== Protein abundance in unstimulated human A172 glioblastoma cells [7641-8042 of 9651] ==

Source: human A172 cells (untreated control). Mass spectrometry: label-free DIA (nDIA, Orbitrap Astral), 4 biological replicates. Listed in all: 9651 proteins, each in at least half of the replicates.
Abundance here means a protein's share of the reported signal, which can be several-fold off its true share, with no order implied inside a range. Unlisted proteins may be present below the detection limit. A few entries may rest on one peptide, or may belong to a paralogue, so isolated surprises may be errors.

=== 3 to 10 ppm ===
Symbol	Name
ABCC3	ATP-binding cassette sub-family C member 3
ABI3BP	Target of Nesh-SH3
ABRAXAS1	BRCA1-A complex subunit Abraxas 1
ABTB2	Ankyrin repeat and BTB/POZ domain-containing protein 2
ACVR1	Activin receptor type-1
ADAT1	tRNA-specific adenosine deaminase 1
ADCK1	AarF domain-containing protein kinase 1
ADCK5	Uncharacterized aarF domain-containing protein kinase 5
ADGRA2	Adhesion G protein-coupled receptor A2
ALDH1A3	Retinaldehyde dehydrogenase 3
ALG14	UDP-N-acetylglucosamine transferase subunit ALG14
ALKBH2	DNA oxidative demethylase ALKBH2
ALPP	Alkaline phosphatase, placental type
AMACR	Alpha-methylacyl-CoA racemase
AMOT	Angiomotin
AMPD3	AMP deaminase 3
ANAPC15	Anaphase-promoting complex subunit 15
ANKRD11	Ankyrin repeat domain-containing protein 11
ANKRD12	Ankyrin repeat domain-containing protein 12
AP5B1	AP-5 complex subunit beta-1
APLP1	Amyloid beta precursor like protein 1
AQP11	Aquaporin-11
ARF1	ADP-ribosylation factor 1
ARHGAP22	Rho GTPase-activating protein 22
ARID3A	AT-rich interactive domain-containing protein 3A
ARL5A	ADP-ribosylation factor-like protein 5A
ARMC7	Armadillo repeat-containing protein 7
ARSK	Arylsulfatase K
ATF7	Cyclic AMP-dependent transcription factor ATF-7
ATG4A	Cysteine protease ATG4A
ATG4C	Cysteine protease ATG4C
AURKA	Aurora kinase A
AZI2	5-azacytidine-induced protein 2
BBS1	BBSome complex member BBS1
BCL2L11	Bcl-2-like protein 11
BLTP1	Bridge-like lipid transfer protein family member 1
BMAL1	Basic helix-loop-helix ARNT-like protein 1
BNIP3L	BCL2/adenovirus E1B 19 kDa protein-interacting protein 3-like
BORCS8	BLOC-1-related complex subunit 8
BRCA2	Breast cancer type 2 susceptibility protein
BRMS1	Breast cancer metastasis-suppressor 1
BRPF3	Bromodomain and PHD finger-containing protein 3
BRSK2	Serine/threonine-protein kinase BRSK2
BTBD9	BTB/POZ domain-containing protein 9
C10orf90	(E2-independent) E3 ubiquitin-conjugating enzyme FATS
C1orf43	Protein C1orf43
C1QL1	C1q-related factor
C2CD2L	Phospholipid transfer protein C2CD2L
C2orf42	Uncharacterized protein C2orf42
C3	Complement C3
CACNB2	Voltage-dependent L-type calcium channel subunit beta-2
CACNB3	Voltage-dependent L-type calcium channel subunit beta-3
CAMK2B	Calcium/calmodulin-dependent protein kinase type II subunit beta
CCDC71	Coiled-coil domain-containing protein 71
CDC37L1	Hsp90 co-chaperone Cdc37-like 1
CDIN1	CDAN1-interacting nuclease 1
CDKN1B	Cyclin-dependent kinase inhibitor 1B
CEBPA	CCAAT/enhancer-binding protein alpha
CENPO	Centromere protein O
CENPP	Centromere protein P
CENPQ	Centromere protein Q
CEP120	Centrosomal protein of 120 kDa
CEP15	Centrosomal protein 15
CEP89	Centrosomal protein of 89 kDa
CERS5	Ceramide synthase 5
CES2	Cocaine esterase
CHFR	E3 ubiquitin-protein ligase CHFR
CHIC2	Cysteine-rich hydrophobic domain-containing protein 2
CIITA	MHC class II transactivator
CLK4	Dual specificity protein kinase CLK4
CLOCK	Circadian locomoter output cycles protein kaput
CMTM7	CKLF-like MARVEL transmembrane domain-containing protein 7
CNNM2	Metal transporter CNNM2
COLGALT2	Procollagen galactosyltransferase 2
COMTD1	Catechol O-methyltransferase domain-containing protein 1
CORO6	Coronin-6
CPNE7	Copine-7
CPTP	Ceramide-1-phosphate transfer protein
CPZ	Carboxypeptidase Z
CRACD	Capping protein-inhibiting regulator of actin dynamics
CRIM1	Cysteine-rich motor neuron 1 protein
CYP4V2	Cytochrome P450 4V2
DALRD3	DALR anticodon-binding domain-containing protein 3
DCAF15	DDB1- and CUL4-associated factor 15
DCAF4	DDB1- and CUL4-associated factor 4
DCD	Dermcidin
DCP2	m7GpppN-mRNA hydrolase
DDX11	ATP-dependent DNA helicase DDX11
DENND11	DENN domain-containing protein 11
DMWD	Dystrophia myotonica WD repeat-containing protein
DNAI7	Dynein axonemal intermediate chain 7
DNAJC14	DnaJ homolog subfamily C member 14
DOLPP1	Dolichyldiphosphatase 1
DPY19L4	Probable C-mannosyltransferase DPY19L4
DUSP14	Dual specificity protein phosphatase 14
DUSP9	Dual specificity protein phosphatase 9
DXO	Decapping and exoribonuclease protein
DYNC2LI1	Cytoplasmic dynein 2 light intermediate chain 1
E2F6	Transcription factor E2F6
EDEM1	ER degradation-enhancing alpha-mannosidase-like protein 1
EFCAB14	EF-hand calcium-binding domain-containing protein 14
EFNA1	Ephrin-A1
ELF1	ETS-related transcription factor Elf-1
ELL2	RNA polymerase II elongation factor ELL2
ELOVL7	Very long chain fatty acid elongase 7
EPHA3	Ephrin type-A receptor 3
EXO1	Exonuclease 1
EXTL3	Exostosin-like 3
FAM171A1	Protein FAM171A1
FAM241A	Uncharacterized protein FAM241A
FAM76B	Protein FAM76B
FAP	Prolyl endopeptidase FAP
FBXL17	F-box/LRR-repeat protein 17
FBXL19	F-box/LRR-repeat protein 19
FBXW4	F-box/WD repeat-containing protein 4
FCHSD1	F-BAR and double SH3 domains protein 1
FGGY	FGGY carbohydrate kinase domain-containing protein
FKBPL	FK506-binding protein-like
FLRT1	Leucine-rich repeat transmembrane protein FLRT1
FRS2	Fibroblast growth factor receptor substrate 2
GAB1	GRB2-associated-binding protein 1
GABPB2	GA-binding protein subunit beta-2
GARRE1	Granule associated Rac and RHOG effector protein 1
GBA2	Non-lysosomal glucosylceramidase
GDPGP1	GDP-D-glucose phosphorylase 1
GGNBP2	Gametogenetin-binding protein 2
GGT7	Glutathione hydrolase 7
GNG11	Guanine nucleotide-binding protein G(I)/G(S)/G(O) subunit gamma-11
GPATCH3	G patch domain-containing protein 3
GPBP1	Vasculin
GPN2	GPN-loop GTPase 2
GPRASP2	G-protein coupled receptor-associated sorting protein 2
GPSM2	G-protein-signaling modulator 2
GSE1	Genetic suppressor element 1
GSTA4	Glutathione S-transferase A4
GTF2H5	General transcription factor IIH subunit 5
GTF2IRD1	General transcription factor II-I repeat domain-containing protein 1
GTPBP3	5-taurinomethyluridine-[tRNA] synthase subunit GTPB3, mitochondrial
HACE1	E3 ubiquitin-protein ligase HACE1
HEG1	Protein HEG homolog 1
HIVEP1	Zinc finger protein 40
HIVEP2	Transcription factor HIVEP2
HOXB8	Homeobox protein Hox-B8
HSPBAP1	HSPB1-associated protein 1
ICA1	Islet cell autoantigen 1
ICE2	Little elongation complex subunit 2
IFI30	Gamma-interferon-inducible lysosomal thiol reductase
IFIH1	Interferon-induced helicase C domain-containing protein 1
IGFALS	Insulin-like growth factor-binding protein complex acid labile subunit
ING1	Inhibitor of growth protein 1
IRF5	Interferon regulatory factor 5
IRS2	Insulin receptor substrate 2
ITGB1BP1	Integrin beta-1-binding protein 1
KBTBD6	Kelch repeat and BTB domain-containing protein 6
KCNAB1	Voltage-gated potassium channel subunit beta-1
KCNJ10	ATP-sensitive inward rectifier potassium channel 10
KCTD21	BTB/POZ domain-containing protein KCTD21
KCTD3	BTB/POZ domain-containing protein KCTD3
KHK	Ketohexokinase
KHNYN	Protein KHNYN
KLHL20	Kelch-like protein 20
KLHL26	Kelch-like protein 26
KMT2C	Histone-lysine N-methyltransferase 2C
KRT17	Keratin, type I cytoskeletal 17
KRT33A	Keratin, type I cuticular Ha3-I
KRT34	Keratin, type I cuticular Ha4
LAMA2	Laminin subunit alpha-2
LARP1B	La-related protein 1B
LMTK2	Serine/threonine-protein kinase LMTK2
LPIN3	Phosphatidate phosphatase LPIN3
LRRC20	Leucine-rich repeat-containing protein 20
LTO1	Protein LTO1 homolog
LYRM1	LYR motif-containing protein 1
LYST	Lysosomal-trafficking regulator
MAGI1	Membrane-associated guanylate kinase, WW and PDZ domain-containing protein 1
MAP6	Microtubule-associated protein 6
MAPK12	Mitogen-activated protein kinase 12
MAPKAPK5	MAP kinase-activated protein kinase 5
MARCHF6	E3 ubiquitin-protein ligase MARCHF6
MAST3	Microtubule-associated serine/threonine-protein kinase 3
MBLAC1	Metallo-beta-lactamase domain-containing protein 1
MCM8	DNA helicase MCM8
MED21	Mediator of RNA polymerase II transcription subunit 21
MED26	Mediator of RNA polymerase II transcription subunit 26
MEIS1	Homeobox protein Meis1
METTL15P1	Putative methyltransferase-like protein 15P1
METTL6	tRNA N(3)-cytidine methyltransferase METTL6
MEX3C	RNA-binding E3 ubiquitin-protein ligase MEX3C
MFSD6	Major facilitator superfamily domain-containing protein 6
MIB2	E3 ubiquitin-protein ligase MIB2
MICB	MHC class I polypeptide-related sequence B
MIDN	Midnolin
MIGA2	Mitoguardin 2
MIIP	Migration and invasion-inhibitory protein
MINDY1	Ubiquitin carboxyl-terminal hydrolase MINDY-1
MIS18BP1	Mis18-binding protein 1
MKNK1	MAP kinase-interacting serine/threonine-protein kinase 1
MROH1	Maestro heat-like repeat-containing protein family member 1
MT-CYB	Cytochrome b
MTG2	Mitochondrial ribosome-associated GTPase 2
MTIF3	Translation initiation factor IF-3, mitochondrial
MUS81	Structure-specific endonuclease subunit MUS81
MVB12B	Multivesicular body subunit 12B
NACC2	Nucleus accumbens-associated protein 2
NCOA2	Nuclear receptor coactivator 2
NDEL1	Nuclear distribution protein nudE-like 1
NDFIP1	NEDD4 family-interacting protein 1
NKAPD1	Uncharacterized protein NKAPD1
NLRP1	NACHT, LRR and PYD domains-containing protein 1
NOL12	Nucleolar protein 12
NOPCHAP1	NOP protein chaperone 1
NOVA2	RNA-binding protein Nova-2
NPAT	Protein NPAT
NPR2	Atrial natriuretic peptide receptor 2
NSD1	Histone-lysine N-methyltransferase, H3 lysine-36 specific
NUDT14	Uridine diphosphate glucose pyrophosphatase NUDT14
OBSCN	Obscurin
ODAD2	Outer dynein arm-docking complex subunit 2
OLFM1	Noelin
OPCML	Opioid-binding protein/cell adhesion molecule
OPLAH	5-oxoprolinase
OPN1LW/OPN1MW/OPN1MW2/…	Long-wave-sensitive opsin 1
OTULINL	Inactive ubiquitin thioesterase OTULINL
PABIR1	PPP2R1A-PPP2R2A-interacting phosphatase regulator 1
PCDHGB7	Protocadherin gamma-B7
PCMTD1	Protein-L-isoaspartate O-methyltransferase domain-containing protein 1
PCMTD2	Protein-L-isoaspartate O-methyltransferase domain-containing protein 2
PDE4A	3',5'-cyclic-AMP phosphodiesterase 4A
PDGFC	Platelet-derived growth factor C
PDK2	[Pyruvate dehydrogenase (acetyl-transferring)] kinase isozyme 2, mitochondrial
PDP2	[Pyruvate dehydrogenase [acetyl-transferring]]-phosphatase 2, mitochondrial
PDSS2	All trans-polyprenyl-diphosphate synthase PDSS2
PHF19	PHD finger protein 19
PHLPP1	PH domain leucine-rich repeat-containing protein phosphatase 1
PHLPP2	PH domain leucine-rich repeat-containing protein phosphatase 2
PIAS1	E3 SUMO-protein ligase PIAS1
PIAS3	E3 SUMO-protein ligase PIAS3
PIGA	Phosphatidylinositol N-acetylglucosaminyltransferase subunit A
PIGC	Phosphatidylinositol N-acetylglucosaminyltransferase subunit C
PITPNM2	Membrane-associated phosphatidylinositol transfer protein 2
PLAU	Urokinase-type plasminogen activator
PLEKHA3	Pleckstrin homology domain-containing family A member 3
PLEKHH3	Pleckstrin homology domain-containing family H member 3
PLPP1	Phospholipid phosphatase 1
PLPP6	Polyisoprenoid diphosphate/phosphate phosphohydrolase PLPP6
PLSCR4	Phospholipid scramblase 4
PLXNB1	Plexin-B1
PLXNB3	Plexin-B3
POLR1H	DNA-directed RNA polymerase I subunit RPA12
POLR3H	DNA-directed RNA polymerase III subunit RPC8
PORCN	Protein-serine O-palmitoleoyltransferase porcupine
PPP1R35	Protein phosphatase 1 regulatory subunit 35
PPP2R3B	Serine/threonine-protein phosphatase 2A regulatory subunit B'' subunit beta
PRADC1	Protease-associated domain-containing protein 1
PRDM11	PR domain-containing protein 11
PREX1	Phosphatidylinositol 3,4,5-trisphosphate-dependent Rac exchanger 1 protein
PRMT9	Protein arginine N-methyltransferase 9
PTK6	Protein-tyrosine kinase 6
PTP4A1	Protein tyrosine phosphatase type IVA 1
PWWP3A	PWWP domain-containing DNA repair factor 3A
PXDC1	PX domain-containing protein 1
R3HCC1L	Coiled-coil domain-containing protein R3HCC1L
RAB36	Ras-related protein Rab-36
RAB3A	Ras-related protein Rab-3A
RAB3IL1	Guanine nucleotide exchange factor for Rab-3A
RAB3IP	Rab-3A-interacting protein
RAB40C	Ras-related protein Rab-40C
RAD17	Cell cycle checkpoint protein RAD17
RC3H2	Roquin-2
RCBTB1	RCC1 and BTB domain-containing protein 1
RDH12	Retinol dehydrogenase 12
REST	RE1-silencing transcription factor
RFWD3	E3 ubiquitin-protein ligase RFWD3
RFXANK	DNA-binding protein RFXANK
RGP1	RAB6A-GEF complex partner protein 2
RGS12	Regulator of G-protein signaling 12
RGS19	Regulator of G-protein signaling 19
RHOD	Rho-related GTP-binding protein RhoD
RILPL2	RILP-like protein 2
RLF	Zinc finger protein Rlf
RNF11	RING finger protein 11
RNF149	E3 ubiquitin-protein ligase RNF149
RNF168	E3 ubiquitin-protein ligase RNF168
RPS26P11	Putative ribosomal protein eS26-like
RPS6KA2	Ribosomal protein S6 kinase alpha-2
RTEL1	Regulator of telomere elongation helicase 1
RUSC1	AP-4 complex accessory subunit RUSC1
RWDD2B	RWD domain-containing protein 2B
SAMD4A	Protein Smaug homolog 1
SCNM1	Sodium channel modifier 1
SDCCAG8	Serologically defined colon cancer antigen 8
SDK1	Protein sidekick-1
SENP7	Sentrin-specific protease 7
SENP8	Sentrin-specific protease 8
SESN1	Sestrin-1
SHROOM2	Protein Shroom2
SLC12A5	Solute carrier family 12 member 5
SLC17A5	Sialin
SLC19A2	Thiamine transporter 1
SLC26A2	Sulfate transporter
SLC2A10	Solute carrier family 2, facilitated glucose transporter member 10
SLC35B3	Adenosine 3'-phospho 5'-phosphosulfate transporter 2
SLC35B4	Nucleotide sugar transporter SLC35B4
SLC36A4	Neutral amino acid uniporter 4
SLC38A9	Neutral amino acid transporter 9
SLC9A7	Sodium/hydrogen exchanger 7
SLC9A8	Sodium/hydrogen exchanger 8
SLCO4A1	Solute carrier organic anion transporter family member 4A1
SMIM11	Small integral membrane protein 11
SMIM12	Small integral membrane protein 12
SMIM26	Small integral membrane protein 26
SMUG1	Single-strand selective monofunctional uracil DNA glycosylase
SMURF2	E3 ubiquitin-protein ligase SMURF2
SNAPC3	snRNA-activating protein complex subunit 3
SNX19	Sorting nexin-19
SP2	Transcription factor Sp2
SPATA2L	Spermatogenesis-associated protein 2-like protein
SREK1IP1	Protein SREK1IP1
SRGAP3	SLIT-ROBO Rho GTPase-activating protein 3
SSH1	Protein phosphatase Slingshot homolog 1
SSX2IP	Afadin- and alpha-actinin-binding protein
ST3GAL5	Lactosylceramide alpha-2,3-sialyltransferase
ST6GALNAC4	Alpha-N-acetyl-neuraminyl-2,3-beta-galactosyl-1,3-N-acetyl-galactosaminide alpha-2,6-sialyltransferase
STARD10	START domain-containing protein 10
STARD4	StAR-related lipid transfer protein 4
STIL	SCL-interrupting locus protein
STIM2	Stromal interaction molecule 2
STK17B	Serine/threonine-protein kinase 17B
STK32C	Serine/threonine-protein kinase 32C
STK33	Serine/threonine-protein kinase 33
STRCP1	Putative stereocilin-like protein
STS	Steryl-sulfatase
SUCO	SUN domain-containing ossification factor
SUPT3H	Transcription initiation protein SPT3 homolog
TADA2B	Transcriptional adapter 2-beta
TAF1A	TATA box-binding protein-associated factor RNA polymerase I subunit A
TAF5L	TAF5-like RNA polymerase II p300/CBP-associated factor-associated factor 65 kDa subunit 5L
TCEAL1	Transcription elongation factor A protein-like 1
TCF4	Transcription factor 4
TCTN1	Tectonic-1
TEDC1	Tubulin epsilon and delta complex protein 1
TFAP2A	Transcription factor AP-2-alpha
TGFBR2	TGF-beta receptor type-2
TLL2	Tolloid-like protein 2
TM7SF3	Transmembrane 7 superfamily member 3
TMBIM1	Protein lifeguard 3
TMCC1	Transmembrane and coiled-coil domains protein 1
TMCO4	Transmembrane and coiled-coil domain-containing protein 4
TMEM175	Endosomal/lysosomal proton channel TMEM175
TMEM179B	Transmembrane protein 179B
TMEM18	Transmembrane protein 18
TMEM62	Transmembrane protein 62
TMEM67	Meckelin
TMOD2	Tropomodulin-2
TNIK	TRAF2 and NCK-interacting protein kinase
TNKS	Poly [ADP-ribose] polymerase tankyrase-1
TOGARAM1	TOG array regulator of axonemal microtubules protein 1
TRAF3IP1	TRAF3-interacting protein 1
TRAPPC14	Trafficking protein particle complex subunit 14
TRMT10A	tRNA methyltransferase 10 homolog A
TTC9	Tetratricopeptide repeat protein 9A
TUBE1	Tubulin epsilon chain
TXNL4B	Thioredoxin-like protein 4B
TYSND1	Peroxisomal leader peptide-processing protease
TYW3	tRNA wybutosine-synthesizing protein 3 homolog
UBN2	Ubinuclein-2
UNC50	Protein unc-50 homolog
UPRT	Uracil phosphoribosyltransferase homolog
UQCC4	Ubiquinol-cytochrome c reductase complex assembly factor 4
USF2	Upstream stimulatory factor 2
USF3	Basic helix-loop-helix domain-containing protein USF3
USP42	Ubiquitin carboxyl-terminal hydrolase 42
VHL	von Hippel-Lindau disease tumor suppressor
VPS54	Vacuolar protein sorting-associated protein 54
WDR5B	WD repeat-containing protein 5B
WDTC1	WD and tetratricopeptide repeats protein 1
YIPF1	Protein YIPF1
YJU2B	Probable splicing factor YJU2B
YY1AP1	YY1-associated protein 1
ZBED6	Zinc finger BED domain-containing protein 6
ZBTB1	Zinc finger and BTB domain-containing protein 1
ZBTB2	Zinc finger and BTB domain-containing protein 2
ZBTB20	Zinc finger and BTB domain-containing protein 20
ZBTB33	Transcriptional regulator Kaiso
ZBTB7A	Zinc finger and BTB domain-containing protein 7A
ZBTB9	Zinc finger and BTB domain-containing protein 9
ZCCHC2	Zinc finger CCHC domain-containing protein 2
ZEB2	Zinc finger E-box-binding homeobox 2
ZFP37	Zinc finger protein 37 homolog
ZHX2	Zinc fingers and homeoboxes protein 2
ZNF385A	Zinc finger protein 385A
ZNF407	Zinc finger protein 407
ZNF444	Zinc finger protein 444
ZNF451	E3 SUMO-protein ligase ZNF451
ZNF507	Zinc finger protein 507
ZNF532	Zinc finger protein 532
ZNF623	Zinc finger protein 623
ZNF691	Zinc finger protein 691
ZNF761	Zinc finger protein 761
ZNF805	Zinc finger protein 805
ZNF827	Zinc finger protein 827
ZNHIT3	Zinc finger HIT domain-containing protein 3